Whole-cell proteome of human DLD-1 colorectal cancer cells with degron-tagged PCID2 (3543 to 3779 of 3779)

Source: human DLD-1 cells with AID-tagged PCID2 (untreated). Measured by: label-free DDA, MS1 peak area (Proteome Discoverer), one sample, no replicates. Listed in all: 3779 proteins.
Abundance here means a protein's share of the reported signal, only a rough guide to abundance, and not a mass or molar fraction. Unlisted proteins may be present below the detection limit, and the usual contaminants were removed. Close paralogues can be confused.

Stromal cell-derived factor 2 (SDF2): 2.3 ppm; Phosphatidylserine lipase ABHD16A (ABHD16A): 2.3 ppm; Dystrophin (DMD): 2.3 ppm; Aftiphilin (AFTPH): 2.2 ppm; Uncharacterized protein C1orf198 (C1orf198): 2.2 ppm; Conserved oligomeric Golgi complex subunit 6 (COG6): 2.2 ppm; Lysophosphatidylserine lipase ABHD12 (ABHD12): 2.2 ppm; NEDD4 family-interacting protein 2 (NDFIP2): 2.2 ppm.
Phosphatidylinositol 3,4,5-trisphosphate 5-phosphatase 2 (INPPL1): 2.2 ppm; Chitobiosyldiphosphodolichol beta-mannosyltransferase (ALG1): 2.2 ppm; Band 4.1-like protein 5 (EPB41L5): 2.2 ppm; Serine/threonine-protein kinase 25 (STK25): 2.2 ppm; Pecanex-like protein 4 (PCNX4): 2.2 ppm; Serine/threonine-protein phosphatase 6 regulatory subunit 2 (PPP6R2): 2.2 ppm; Caspase activity and apoptosis inhibitor 1 (CAAP1): 2.1 ppm; U3 small nucleolar RNA-associated protein 25 homolog (UTP25): 2.1 ppm.
Insulin receptor substrate 1 (IRS1): 2.1 ppm; Epimerase family protein SDR39U1 (SDR39U1): 2.1 ppm; PCNA-associated factor (PCLAF): 2.1 ppm; Serine/threonine-protein kinase mTOR (MTOR): 2.1 ppm; BTB/POZ domain-containing protein KCTD5 (KCTD5): 2.1 ppm; M-phase-specific PLK1-interacting protein (MPLKIP): 2.1 ppm; Uncharacterized protein C14orf119 (C14orf119): 2.1 ppm; Protein FAM114A2 (FAM114A2): 2.1 ppm.
Low-density lipoprotein receptor (LDLR): 2 ppm; Chromodomain-helicase-DNA-binding protein 1 (CHD1): 2 ppm; MAGUK p55 subfamily member 7 (MPP7): 2 ppm; Ubiquinone biosynthesis monooxygenase COQ6, mitochondrial (COQ6): 2 ppm; Rab11 family-interacting protein 5 (RAB11FIP5): 2 ppm; Cleavage stimulation factor subunit 2 tau variant (CSTF2T): 2 ppm; 2-hydroxyacyl-CoA lyase 1 (HACL1): 2 ppm; E3 ubiquitin-protein ligase RNF170 (RNF170): 2 ppm.
U4/U6.U5 small nuclear ribonucleoprotein 27 kDa protein (SNRNP27): 2 ppm; Large ribosomal subunit protein uL24 (RPL26): 2 ppm; Cytosolic arginine sensor for mTORC1 subunit 1 (CASTOR1): 1.9 ppm; B-cell CLL/lymphoma 9-like protein (BCL9L): 1.9 ppm; RanBP-type and C3HC4-type zinc finger-containing protein 1 (RBCK1): 1.9 ppm; Bcl-2-like protein 15 (BCL2L15): 1.9 ppm; Sulfhydryl oxidase 2 (QSOX2): 1.9 ppm; Centrin-2 (CETN2): 1.9 ppm.
Leucyl-cystinyl aminopeptidase (LNPEP): 1.9 ppm; E3 ubiquitin-protein ligase MARCHF5 (MARCHF5): 1.9 ppm; Leucine-rich repeat flightless-interacting protein 2 (LRRFIP2): 1.9 ppm; Histone-lysine N-methyltransferase SETD1A (SETD1A): 1.9 ppm; Low-density lipoprotein receptor-related protein 10 (LRP10): 1.9 ppm; Alpha-ketoglutarate-dependent dioxygenase FTO (FTO): 1.9 ppm; Vacuolar protein sorting-associated protein 26C (VPS26C): 1.9 ppm; KN motif and ankyrin repeat domain-containing protein 2 (KANK2): 1.9 ppm.
Influenza virus NS1A-binding protein (IVNS1ABP): 1.9 ppm; Iron-sulfur cluster assembly factor IBA57, mitochondrial (IBA57): 1.9 ppm; WD repeat-containing protein 46 (WDR46): 1.9 ppm; RNA-binding protein 45 (RBM45): 1.9 ppm; A-kinase anchor protein 9 (AKAP9): 1.9 ppm; Cadherin-3 (CDH3): 1.8 ppm; Cilia- and flagella-associated protein 20 (CFAP20): 1.8 ppm; DNA dC->dU-editing enzyme APOBEC-3B (APOBEC3B): 1.8 ppm.
RISC-loading complex subunit TARBP2 (TARBP2): 1.8 ppm; Cellular retinoic acid-binding protein 2 (CRABP2): 1.8 ppm; Spastin (SPAST): 1.8 ppm; NBAS subunit of NRZ tethering complex (NBAS): 1.8 ppm; Ubiquitin-conjugating enzyme E2 Q1 (UBE2Q1): 1.8 ppm; RNA-binding protein 34 (RBM34): 1.8 ppm; F-box only protein 30 (FBXO30): 1.8 ppm; Branched-chain alpha-ketoacid dehydrogenase kinase (BCKDK): 1.8 ppm.
HAUS augmin-like complex subunit 7 (HAUS7): 1.8 ppm; Brefeldin A-inhibited guanine nucleotide-exchange protein 1 (ARFGEF1): 1.8 ppm; TBC1 domain family member 5 (TBC1D5): 1.8 ppm; Unconventional myosin-Va (MYO5A): 1.7 ppm; Serine/threonine-protein phosphatase 2A 55 kDa regulatory subunit B delta isoform (PPP2R2D): 1.7 ppm; AT-rich interactive domain-containing protein 2 (ARID2): 1.7 ppm; Integrator complex subunit 9 (INTS9): 1.7 ppm; Hydroxymethylglutaryl-CoA lyase, mitochondrial (HMGCL): 1.7 ppm.
Mitogen-activated protein kinase kinase kinase 7 (MAP3K7): 1.7 ppm; BLOC-1-related complex subunit 6 (BORCS6): 1.7 ppm; Phosphatidylinositol 5-phosphate 4-kinase type-2 alpha (PIP4K2A): 1.7 ppm; Histone-lysine N-methyltransferase EZH2 (EZH2): 1.7 ppm; Caspase-2 (CASP2): 1.7 ppm; SWI/SNF-related matrix-associated actin-dependent regulator of chromatin subfamily D member 2 (SMARCD2): 1.7 ppm; Kinesin-like protein KIF20A (KIF20A): 1.7 ppm; Cyclin-dependent kinase 6 (CDK6): 1.7 ppm.
Serine/threonine-protein kinase ATR (ATR): 1.7 ppm; [F-actin]-monooxygenase MICAL1 (MICAL1): 1.6 ppm; Phosphatidylinositol-3-phosphate phosphatase MTMR1 (MTMR1): 1.6 ppm; Eukaryotic translation initiation factor 4E transporter (EIF4ENIF1): 1.6 ppm; Serine/threonine-protein kinase/endoribonuclease IRE2 (ERN2): 1.6 ppm; Serine protease FAM111A (FAM111A): 1.6 ppm; Liprin-beta-2 (PPFIBP2): 1.6 ppm; Zinc finger FYVE domain-containing protein 16 (ZFYVE16): 1.6 ppm.
Mitochondrial ribonuclease P catalytic subunit (PRORP): 1.6 ppm; Lysosomal phospholipase A and acyltransferase (PLA2G15): 1.6 ppm; Protein numb homolog (NUMB): 1.6 ppm; SH3KBP1-binding protein 1 (SHKBP1): 1.6 ppm; Glycogen synthase kinase-3 alpha (GSK3A): 1.6 ppm; E3 ubiquitin-protein ligase NEDD4 (NEDD4): 1.6 ppm; Serine/threonine-protein kinase D2 (PRKD2): 1.6 ppm; Serpin B8 (SERPINB8): 1.5 ppm.
AP-1 complex subunit mu-2 (AP1M2): 1.5 ppm; Vacuolar protein sorting-associated protein 11 homolog (VPS11): 1.5 ppm; Splicing regulator SDE2 (SDE2): 1.5 ppm; Heat shock factor protein 1 (HSF1): 1.5 ppm; HAUS augmin-like complex subunit 3 (HAUS3): 1.5 ppm; Nucleoside diphosphate kinase homolog 7 (NME7): 1.5 ppm; Survival motor neuron protein (SMN1): 1.5 ppm; Mediator of RNA polymerase II transcription subunit 12 (MED12): 1.5 ppm.
Mediator of RNA polymerase II transcription subunit 20 (MED20): 1.5 ppm; Origin recognition complex subunit 6 (ORC6): 1.5 ppm; Mothers against decapentaplegic homolog 3 (SMAD3): 1.5 ppm; Phosphatidylinositol 4-kinase beta (PI4KB): 1.5 ppm; Acyl-coenzyme A thioesterase 8 (ACOT8): 1.4 ppm; ADP-ribosylation factor-like protein 6-interacting protein 4 (ARL6IP4): 1.4 ppm; SR-related and CTD-associated factor 8 (SCAF8): 1.4 ppm; Protein disulfide-isomerase A5 (PDIA5): 1.4 ppm.
Pumilio homolog 3 (PUM3): 1.4 ppm; Gamma-interferon-inducible lysosomal thiol reductase (IFI30): 1.4 ppm; Serine/threonine-protein kinase greatwall (MASTL): 1.4 ppm; Transforming growth factor-beta receptor-associated protein 1 (TGFBRAP1): 1.4 ppm; Mediator of RNA polymerase II transcription subunit 25 (MED25): 1.4 ppm; Mothers against decapentaplegic homolog 2 (SMAD2): 1.4 ppm; Ephrin-B1 (EFNB1): 1.4 ppm; Small ubiquitin-related modifier 4 (SUMO4): 1.4 ppm.
Nipped-B-like protein (NIPBL): 1.4 ppm; Heat shock-related 70 kDa protein 2 (HSPA2): 1.4 ppm; Protein O-mannose kinase (POMK): 1.4 ppm; RAF proto-oncogene serine/threonine-protein kinase (RAF1): 1.4 ppm; CDK2-associated and cullin domain-containing protein 1 (CACUL1): 1.4 ppm; RNA polymerase-associated protein LEO1 (LEO1): 1.3 ppm; Rho guanine nucleotide exchange factor 12 (ARHGEF12): 1.3 ppm; Pro-cathepsin H (CTSH): 1.3 ppm.
Rab5 GDP/GTP exchange factor (RABGEF1): 1.3 ppm; Serine/threonine-protein kinase Nek7 (NEK7): 1.3 ppm; Focadhesin (FOCAD): 1.3 ppm; Ras-related C3 botulinum toxin substrate 2 (RAC2): 1.3 ppm; Transforming growth factor beta-2 proprotein (TGFB2): 1.3 ppm; Protein polybromo-1 (PBRM1): 1.3 ppm; Thioredoxin-interacting protein (TXNIP): 1.3 ppm; Sciellin (SCEL): 1.3 ppm.
Beta-mannosidase (MANBA): 1.3 ppm; Ral GTPase-activating protein subunit beta (RALGAPB): 1.3 ppm; Pre-mRNA cleavage complex 2 protein Pcf11 (PCF11): 1.3 ppm; DnaJ homolog subfamily C member 1 (DNAJC1): 1.3 ppm; Zinc finger protein with KRAB and SCAN domains 1 (ZKSCAN1): 1.2 ppm; Polypeptide N-acetylgalactosaminyltransferase 6 (GALNT6): 1.2 ppm; Rho guanine nucleotide exchange factor 5 (ARHGEF5): 1.2 ppm; Kinesin-like protein KIFC1 (KIFC1): 1.2 ppm.
Zinc finger protein 428 (ZNF428): 1.2 ppm; Coiled-coil domain-containing protein 117 (CCDC117): 1.2 ppm; N-alpha-acetyltransferase 30 (NAA30): 1.2 ppm; Pre-mRNA-splicing factor 18 (PRPF18): 1.2 ppm; Integrator complex assembly factor BRAT1 (BRAT1): 1.2 ppm; Oxysterol-binding protein-related protein 3 (OSBPL3): 1.2 ppm; Nuclear factor related to kappa-B-binding protein (NFRKB): 1.2 ppm; Nuclear factor of activated T-cells 5 (NFAT5): 1.2 ppm.
Septin-6 (SEPTIN6): 1.2 ppm; V-type proton ATPase 116 kDa subunit a 2 (ATP6V0A2): 1.2 ppm; Secernin-3 (SCRN3): 1.2 ppm; CCR4-NOT transcription complex subunit 7 (CNOT7): 1.1 ppm; Retinoblastoma-binding protein 5 (RBBP5): 1.1 ppm; Mitochondrial amidoxime reducing component 2 (MTARC2): 1.1 ppm; Oxysterol-binding protein-related protein 10 (OSBPL10): 1.1 ppm; WD repeat-containing protein 70 (WDR70): 1.1 ppm.
PALM2-AKAP2 fusion protein (PALM2AKAP2): 1.1 ppm; RNA-binding protein 42 (RBM42): 1.1 ppm; Integrator complex subunit 7 (INTS7): 1.1 ppm; Mitofusin-2 (MFN2): 1.1 ppm; Guanine nucleotide-binding protein G(i) subunit alpha-1 (GNAI1): 1.1 ppm; Peroxisomal biogenesis factor 19 (PEX19): 1.1 ppm; RNA guanine-N7 methyltransferase activating subunit (RAMAC): 1.1 ppm; Coiled-coil domain-containing protein 186 (CCDC186): 1.1 ppm.
Ubiquitin carboxyl-terminal hydrolase 36 (USP36): 1.1 ppm; Mediator of RNA polymerase II transcription subunit 15 (MED15): 1.1 ppm; DCC-interacting protein 13-beta (APPL2): 1.1 ppm; tRNA N(3)-cytidine methyltransferase METTL2B (METTL2B): 1.1 ppm; Antiviral innate immune response receptor RIG-I (RIGI): 1.1 ppm; Migration and invasion enhancer 1 (MIEN1): 1 ppm; Transcriptional regulator ATRX (ATRX): 1 ppm; Sperm-associated antigen 1 (SPAG1): 1 ppm.
F-BAR domain only protein 2 (FCHO2): 1 ppm; Extracellular matrix organizing protein FRAS1 (FRAS1): 0.97 ppm; Lysophospholipid acyltransferase LPCAT4 (LPCAT4): 0.97 ppm; Coiled-coil and C2 domain-containing protein 1A (CC2D1A): 0.96 ppm; Tyrosine-protein kinase Fyn (FYN): 0.95 ppm; Bromodomain-containing protein 1 (BRD1): 0.94 ppm; tRNA (guanine-N(7)-)-methyltransferase non-catalytic subunit WDR4 (WDR4): 0.94 ppm; Ubiquitin-associated domain-containing protein 2 (UBAC2): 0.91 ppm.
Tyrosine-protein phosphatase non-receptor type 9 (PTPN9): 0.89 ppm; DDB1- and CUL4-associated factor 11 (DCAF11): 0.89 ppm; Serine/threonine-protein kinase SMG1 (SMG1): 0.89 ppm; Phosphatidylinositol 3-kinase catalytic subunit type 3 (PIK3C3): 0.89 ppm; ATPase WRNIP1 (WRNIP1): 0.87 ppm; tRNA N(3)-cytidine methyltransferase METTL2A (METTL2A): 0.87 ppm; Metastasis-associated protein MTA1 (MTA1): 0.86 ppm; Mast/stem cell growth factor receptor Kit (KIT): 0.84 ppm.
Transcription factor Dp-1 (TFDP1): 0.83 ppm; Zinc finger CCHC-type and RNA-binding motif-containing protein 1 (ZCRB1): 0.82 ppm; CKLF-like MARVEL transmembrane domain-containing protein 6 (CMTM6): 0.81 ppm; Phospholipid-transporting ATPase IF (ATP11B): 0.8 ppm; Transforming acidic coiled-coil-containing protein 3 (TACC3): 0.77 ppm; Receptor tyrosine-protein kinase erbB-2 (ERBB2): 0.76 ppm; DNA-directed RNA polymerase II subunit RPB11-a (POLR2J): 0.74 ppm; Protein tyrosine phosphatase type IVA 2 (PTP4A2): 0.73 ppm.
Serine incorporator 5 (SERINC5): 0.71 ppm; Ankyrin repeat domain-containing protein SOWAHC (SOWAHC): 0.7 ppm; Protein kintoun (DNAAF2): 0.7 ppm; eEF1A lysine and N-terminal methyltransferase (METTL13): 0.69 ppm; Protein kinase C and casein kinase substrate in neurons protein 3 (PACSIN3): 0.69 ppm; Erbin (ERBIN): 0.68 ppm; Cytoplasmic tRNA 2-thiolation protein 2 (CTU2): 0.66 ppm; Ubiquitin carboxyl-terminal hydrolase 11 (USP11): 0.66 ppm.
ADP-ribosylation factor-like protein 2 (ARL2): 0.64 ppm; Death domain-associated protein 6 (DAXX): 0.62 ppm; 15-hydroxyprostaglandin dehydrogenase [NAD(+)] (HPGD): 0.62 ppm; Nucleolar protein 10 (NOL10): 0.62 ppm; Sideroflexin-4 (SFXN4): 0.59 ppm; Inositol polyphosphate 4-phosphatase type II (INPP4B): 0.59 ppm; Zinc finger protein 24 (ZNF24): 0.59 ppm; Outer kinetochore KNL1 complex subunit KNL1 (KNL1): 0.54 ppm.
1-acyl-sn-glycerol-3-phosphate acyltransferase beta (AGPAT2): 0.54 ppm; Rootletin (CROCC): 0.54 ppm; SPATS2-like protein (SPATS2L): 0.53 ppm; Palladin (PALLD): 0.52 ppm; EH domain-binding protein 1-like protein 1 (EHBP1L1): 0.49 ppm; Rab GTPase-binding effector protein 1 (RABEP1): 0.48 ppm; Atypical kinase COQ8A, mitochondrial (COQ8A): 0.48 ppm; Optineurin (OPTN): 0.48 ppm.
Thiol S-methyltransferase TMT1A (TMT1A): 0.48 ppm; Histone deacetylase 3 (HDAC3): 0.43 ppm; Cyclin-dependent kinase 12 (CDK12): 0.43 ppm; CREB-binding protein (CREBBP): 0.42 ppm; RANBP2-like and GRIP domain-containing protein 5/6 (RGPD5): 0.4 ppm; Putative heat shock protein HSP 90-alpha A4 (HSP90AA4P): 0.4 ppm; Na(+)/H(+) exchange regulatory cofactor NHE-RF2 (NHERF2): 0.4 ppm; GEM-interacting protein (GMIP): 0.37 ppm.
Beta-1,4-glucuronyltransferase 1 (B4GAT1): 0.37 ppm; Mitotic checkpoint serine/threonine-protein kinase BUB1 beta (BUB1B): 0.35 ppm; High mobility group nucleosome-binding domain-containing protein 4 (HMGN4): 0.3 ppm; NCK-interacting protein with SH3 domain (NCKIPSD): 0.3 ppm; SHC-transforming protein 1 (SHC1): 0.26 ppm.